## APZ42_011462 – Disulfide-isomerase A5, Daphnia magna

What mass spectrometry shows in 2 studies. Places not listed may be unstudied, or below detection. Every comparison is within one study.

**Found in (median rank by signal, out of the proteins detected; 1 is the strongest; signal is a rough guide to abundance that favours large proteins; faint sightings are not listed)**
  whole body	no. 1300 of 4400 (1 study)
  gut	no. 2000 of 5000 (1 study)
  whole organism	no. 1500 of 2300 (1 study)